**B4G031 (Ascorbate peroxidase2), Zea mays**

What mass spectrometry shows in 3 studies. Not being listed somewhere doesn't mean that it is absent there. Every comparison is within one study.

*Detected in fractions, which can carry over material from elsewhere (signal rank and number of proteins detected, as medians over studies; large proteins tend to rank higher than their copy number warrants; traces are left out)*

leaf, depleted of abundant proteins [no. 120 of 2100 (1 study)]
root apoplast, apoplastic fluid [no. 110 of 1200 (1 study)]
root, soluble fraction [no. 160 of 1100 (1 study)]

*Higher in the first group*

drought (10 days) vs well-watered, in inbred B73 [RuBisCO-depleted leaf extracts of maize inbred B73]: 2-fold (n=3)